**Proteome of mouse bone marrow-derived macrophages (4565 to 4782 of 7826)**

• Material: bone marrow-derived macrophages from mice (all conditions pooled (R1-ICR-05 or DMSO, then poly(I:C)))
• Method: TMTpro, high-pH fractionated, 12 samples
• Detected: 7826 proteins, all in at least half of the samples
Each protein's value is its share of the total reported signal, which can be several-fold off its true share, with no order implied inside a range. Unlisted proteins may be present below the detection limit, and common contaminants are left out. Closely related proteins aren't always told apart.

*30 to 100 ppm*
• Abcd4, Lysosomal cobalamin transporter ABCD4
• Abhd14b, Putative protein-lysine deacylase ABHD14B
• Abhd17b, Alpha/beta hydrolase domain-containing protein 17B
• Abhd4, (Lyso)-N-acylphosphatidylethanolamine lipase
• Adat3, Probable inactive tRNA-specific adenosine deaminase-like protein 3
• Alpl, Alkaline phosphatase, tissue-nonspecific isozyme
• Ap4m1, AP-4 complex subunit mu-1
• Appbp2, Amyloid protein-binding protein 2
• Arhgap6, Rho GTPase-activating protein 6
• Arl14ep, ARL14 effector protein
• Arnt, Aryl hydrocarbon receptor nuclear translocator
• Arpin, Arpin
• Atpaf1, ATP synthase mitochondrial F1 complex assembly factor 1
• Axl, Tyrosine-protein kinase receptor UFO
• B3GNT2, N-acetyllactosaminide beta-1,3-N-acetylglucosaminyltransferase 2
• Bcl6, B-cell lymphoma 6 protein homolog
• Blnk, B-cell linker protein
• Bmpr2, Bone morphogenetic protein receptor type-2
• Bud13, BUD13 homolog
• Ca13, Carbonic anhydrase 13
• Cant1, Soluble calcium-activated nucleotidase 1
• Capn7, Calpain-7
• Cars2, Probable cysteine--tRNA ligase, mitochondrial
• Ccdc51, Mitochondrial potassium channel
• Ccdc90b, Coiled-coil domain-containing protein 90B, mitochondrial
• Ccnb2, G2/mitotic-specific cyclin-B2
• Ccnh, Cyclin-H
• Ccnl2, Cyclin-L2
• Ccpg1, Cell cycle progression protein 1
• Cd28, T-cell-specific surface glycoprotein CD28
• Cdc42ep4, Cdc42 effector protein 4
• Cdca2, Cell division cycle-associated protein 2
• Cdca5, Sororin
• Cdkn2aipnl, CDKN2AIP N-terminal-like protein
• Cenpv, Centromere protein V
• Chek1, Serine/threonine-protein kinase Chk1
• Chlsn, Cholesin
• Cnnm4, Metal transporter CNNM4
• Copz1, Coatomer subunit zeta-1
• Cox15, Heme A synthase COX15
• Cox6a1, Cytochrome c oxidase subunit 6A1, mitochondrial
• Crtap, Cartilage-associated protein
• Crybg3, Beta/gamma crystallin domain-containing protein 3
• Cstf2t, Cleavage stimulation factor subunit 2 tau variant
• Ctdspl2, CTD small phosphatase-like protein 2
• Cxxc1, CXXC-type zinc finger protein 1
• Cyhr1, Cysteine and histidine-rich protein 1
• Dcaf1, DDB1- and CUL4-associated factor 1
• Dcaf5, DDB1- and CUL4-associated factor 5
• Dcun1d3, DCN1-like protein 3
• Decr2, Peroxisomal 2,4-dienoyl-CoA reductase [(3E)-enoyl-CoA-producing]
• Dipk1a, Divergent protein kinase domain 1A
• Dna2, DNA replication ATP-dependent helicase/nuclease DNA2
• Dnajc19, Mitochondrial import inner membrane translocase subunit TIM14
• Dnph1, 5-hydroxymethyl-dUMP N-hydrolase
• Dtd1, D-aminoacyl-tRNA deacylase 1
• Dym, Dymeclin
• Ecd, Protein ecdysoneless homolog
• Ecsit, Evolutionarily conserved signaling intermediate in Toll pathway, mitochondrial
• Endod1, Endonuclease domain-containing 1 protein
• Exosc4, Exosome complex component RRP41
• Fahd1, Oxaloacetate tautomerase FAHD1, mitochondrial
• Fbxo30, F-box only protein 30
• Fbxo4, F-box only protein 4
• Fcsk, L-fucose kinase
• Foxred1, FAD-dependent oxidoreductase domain-containing protein 1
• Fra10ac1, Protein FRA10AC1 homolog
• Frmd4b, FERM domain-containing protein 4B
• Gabpb1, GA-binding protein subunit beta-1
• Gan, Gigaxonin
• Gigyf1, GRB10-interacting GYF protein 1
• Gins3, DNA replication complex GINS protein PSF3
• Glrx5, Glutaredoxin-related protein 5, mitochondrial
• Gmeb1, Glucocorticoid modulatory element-binding protein 1
• Gna12, Guanine nucleotide-binding protein subunit alpha-12
• Gnpnat1, Glucosamine 6-phosphate N-acetyltransferase
• Golga7, Golgin subfamily A member 7
• Gps2, G protein pathway suppressor 2
• Gpsm1, G-protein-signaling modulator 1
• Grcc10, Protein C10
• Grk6, G protein-coupled receptor kinase 6
• Hcfc2, Host cell factor 2
• Hdac5, Histone deacetylase 5
• Heatr6, HEAT repeat-containing protein 6
• Hint3, Adenosine 5'-monophosphoramidase HINT3
• Hmg20a, High mobility group protein 20A
• Hps5, BLOC-2 complex member HPS5
• Ifi203, Interferon-activable protein 203
• Igsf8, Immunoglobulin superfamily member 8
• Isca2, Iron-sulfur cluster assembly 2 homolog, mitochondrial
• Isg20, Interferon-stimulated gene 20 kDa protein
• Itgb7, Integrin beta-7
• Kansl1, KAT8 regulatory NSL complex subunit 1
• Katna1, Katanin p60 ATPase-containing subunit A1
• Kctd16, BTB/POZ domain-containing protein KCTD16
• Kdsr, 3-ketodihydrosphingosine reductase
• Kgd4, Alpha-ketoglutarate dehydrogenase component 4
• Lamtor4, Ragulator complex protein LAMTOR4
• Lcn2, Neutrophil gelatinase-associated lipocalin
• Leo1, RNA polymerase-associated protein LEO1
• Lhpp, Phospholysine phosphohistidine inorganic pyrophosphate phosphatase
• Lrmda, Leucine-rich melanocyte differentiation-associated protein
• Lsm3, U6 snRNA-associated Sm-like protein LSm3
• Ltv1, Protein LTV1 homolog
• Mark3, MAP/microtubule affinity-regulating kinase 3
• Mctp1, Multiple C2 and transmembrane domain-containing protein 1
• Meaf6, Chromatin modification-related protein MEAF6
• Med15, Mediator of RNA polymerase II transcription subunit 15
• Med30, Mediator of RNA polymerase II transcription subunit 30
• Med6, Mediator of RNA polymerase II transcription subunit 6
• Mettl1, tRNA (guanine-N(7)-)-methyltransferase
• Mettl16, RNA N(6)-adenosine-methyltransferase METTL16
• Minpp1, Multiple inositol polyphosphate phosphatase 1
• Mnt, Max-binding protein MNT
• Mon1a, Vacuolar fusion protein MON1 homolog A
• Mrpl13, Large ribosomal subunit protein uL13m
• Mrpl20, Large ribosomal subunit protein bL20m
• Mrpl40, Large ribosomal subunit protein mL40
• Mrpl44, Large ribosomal subunit protein mL44
• Mrps12, Small ribosomal subunit protein uS12m
• Mrps16, Small ribosomal subunit protein bS16m
• Mtatp8, ATP synthase F(0) complex subunit 8
• Naa10, N-alpha-acetyltransferase 10
• Naa30, N-alpha-acetyltransferase 30
• Nanp, N-acylneuraminate-9-phosphatase
• Ncdn, Neurochondrin
• Ncoa3, Nuclear receptor coactivator 3
• Ndufaf4, NADH dehydrogenase [ubiquinone] 1 alpha subcomplex assembly factor 4
• Ndufb1, NADH dehydrogenase [ubiquinone] 1 beta subcomplex subunit 1
• Ndufb8, NADH dehydrogenase [ubiquinone] 1 beta subcomplex subunit 8, mitochondrial
• Ndufs5, NADH dehydrogenase [ubiquinone] iron-sulfur protein 5
• Nipsnap1, Protein NipSnap homolog 1
• Nkrf, NF-kappa-B-repressing factor
• Nras, GTPase NRas
• Nt5dc3, 5'-nucleotidase domain-containing protein 3
• Nudt5, ADP-sugar pyrophosphatase
• Oxnad1, Oxidoreductase NAD-binding domain-containing protein 1
• Pak1, Serine/threonine-protein kinase PAK 1
• Parl, Presenilin-associated rhomboid-like protein, mitochondrial
• Pask, PAS domain-containing serine/threonine-protein kinase
• Pdcl, Phosducin-like protein
• Pef1, Peflin
• Phf10, PHD finger protein 10
• Phrf1, PHD and RING finger domain-containing protein 1
• Pi4kb, Phosphatidylinositol 4-kinase beta
• Pih1d1, PIH1 domain-containing protein 1
• Pik3r2, Phosphatidylinositol 3-kinase regulatory subunit beta
• Pip4p2, Type 2 phosphatidylinositol 4,5-bisphosphate 4-phosphatase
• Plcg1, 1-phosphatidylinositol 4,5-bisphosphate phosphodiesterase gamma-1
• Pls1, Plastin-1
• Pno1, RNA-binding protein PNO1
• Polr2f, DNA-directed RNA polymerases I, II, and III subunit RPABC2
• Pomp, Proteasome maturation protein
• Ppil3, Peptidyl-prolyl cis-trans isomerase-like 3
• Ppp2r2d, Serine/threonine-protein phosphatase 2A 55 kDa regulatory subunit B delta isoform
• Ppp4r3b, Serine/threonine-protein phosphatase 4 regulatory subunit 3B
• Prmt3, Protein arginine N-methyltransferase 3
• Rabac1, Prenylated Rab acceptor protein 1
• Rad18, E3 ubiquitin-protein ligase RAD18
• Ralgapa1, Ral GTPase-activating protein subunit alpha-1
• Ramac, RNA guanine-N7 methyltransferase activating subunit
• Rassf5, Ras association domain-containing protein 5
• Rbbp4, Histone-binding protein RBBP4
• Rbl2, Retinoblastoma-like protein 2
• Rcbtb2, RCC1 and BTB domain-containing protein 2
• Reep4, Receptor expression-enhancing protein 4
• Retsat, All-trans-retinol 13,14-reductase
• Rfk, Riboflavin kinase
• Rhof, Rho-related GTP-binding protein RhoF
• Rnf149, E3 ubiquitin-protein ligase RNF149
• Rnf2, E3 ubiquitin-protein ligase RING2
• Rnps1, RNA-binding protein with serine-rich domain 1
• Rpl22l1, Ribosomal protein eL22-like 1
• Rpl7l1, Large ribosomal subunit protein uL30-like 1
• Rps19bp1, Active regulator of SIRT1
• Rrp7a, Ribosomal RNA-processing protein 7 homolog A
• Rrp8, Ribosomal RNA-processing protein 8
• Rsl24d1, Probable ribosome biogenesis protein RLP24
• Rusf1, RUS family member 1
• Sacs, Sacsin
• Sap30, Histone deacetylase complex subunit SAP30
• Scyl3, Protein-associating with the carboxyl-terminal domain of ezrin
• Selplg, P-selectin glycoprotein ligand 1
• Serf2, Small EDRK-rich factor 2
• Serpinb8, Serpin B8
• Slc16a1, Monocarboxylate transporter 1
• Smg7, Nonsense-mediated mRNA decay factor SMG7
• Sp3, Transcription factor Sp3
• Ssh3, Protein phosphatase Slingshot homolog 3
• Syf2, Pre-mRNA-splicing factor SYF2
• Taf9, Transcription initiation factor TFIID subunit 9
• Tbc1d10a, TBC1 domain family member 10A
• Tbcel, Tubulin-specific chaperone cofactor E-like protein
• Timm29, Mitochondrial import inner membrane translocase subunit Tim29
• Tlr3, Toll-like receptor 3
• Tm7sf3, Transmembrane 7 superfamily member 3
• Tmem11, Transmembrane protein 11, mitochondrial
• Tp53rkb, EKC/KEOPS complex subunit Tp53rkb
• Tpcn2, Two pore channel protein 2
• Tprg1l, Tumor protein p63-regulated gene 1-like protein
• Traf3ip3, TRAF3-interacting JNK-activating modulator
• Trim16, Tripartite motif-containing protein 16
• Trim3, Tripartite motif-containing protein 3
• Ttc17, Tetratricopeptide repeat protein 17
• Ttc7b, Tetratricopeptide repeat protein 7B
• Txlng, Gamma-taxilin
• Ubqln4, Ubiquilin-4
• Ubxn7, UBX domain-containing protein 7
• Uck2, Uridine-cytidine kinase 2
• Uqcc1, Ubiquinol-cytochrome c reductase complex assembly factor 1
• Vps26c, Vacuolar protein sorting-associated protein 26C
• Wdr74, WD repeat-containing protein 74
• Yipf3, Protein YIPF3
• Yipf4, Protein YIPF4
• Zbtb7b, Zinc finger and BTB domain-containing protein 7B
• Zc3hc1, Zinc finger C3HC-type protein 1
• Zfyve21, Zinc finger FYVE domain-containing protein 21
• Znf740, Zinc finger protein 740